**Staphylococcus aureus DNA-binding response regulator (SAUSA300_2559) [A0A0H2XFT5]**

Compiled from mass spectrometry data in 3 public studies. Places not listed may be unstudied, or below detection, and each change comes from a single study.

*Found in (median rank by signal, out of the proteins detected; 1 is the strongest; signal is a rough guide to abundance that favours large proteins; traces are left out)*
- cultured cells  no. 1300 of 1900 (1 study)

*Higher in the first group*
- Staphylococcus aureus USA300 JE2 cultures in BHI broth; cefazolin (16 µg/mL) vs untreated: 2× (n=3)

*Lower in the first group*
- Staphylococcus aureus JE2 (MRSA) cultures grown on agar; growth on bovine serum vs growth on BHI: quantified only in BHI (n=5)